**L,D-TPase catalytic domain-containing protein (PP_2320) in Pseudomonas putida**

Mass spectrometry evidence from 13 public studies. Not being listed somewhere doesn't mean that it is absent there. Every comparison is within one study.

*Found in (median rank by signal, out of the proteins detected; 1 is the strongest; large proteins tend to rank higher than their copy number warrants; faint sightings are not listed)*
cultured cells  #540 of 1900 (13 studies, middle half 490 to 740)

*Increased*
1 g/L isoprenol vs glucose, in Pseudomonas putida KT2440 wild-type cells carrying plasmid pTE518: 11-fold (n=2)
2 g/L isoprenol vs glucose, in Pseudomonas putida KT2440 wild-type cells carrying plasmid pTE518: 7.4-fold (n=2)

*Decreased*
p-coumarate added to D-alanine and L-malate vs D-alanine and L-malate alone, in engineered Pseudomonas putida KT2440 strain grown in M9 minimal medium: 1.9-fold (n=3)
acetate vs glucose as carbon source, in Pseudomonas putida KT2440 wild-type strain cultures: 2.9-fold (n=3)
glucose with acetate vs glucose alone, in Pseudomonas putida KT2440 wild-type strain cultures: 1.6-fold (n=3)
24 h vs 8 h in deepwell plates, in Pseudomonas putida KT2440 engineered strain 2595: 10-fold (n=3)
48 h vs 8 h in deepwell plates, in Pseudomonas putida KT2440 engineered strain 2595: 5.2-fold (n=3)
CRISPRi of PP_0813, PP_1769, PP_4189 vs control strain, in Pseudomonas putida KT2440 isoprenol-producing CRISPRi strains: 3-fold (n=3)
acetate-evolved clone vs parental strain, both grown in 100 mM acetate, in genome-reduced Pseudomonas putida KT2440 SEM1.4 cells grown on acetate minimal medium: 2.2-fold (n=4)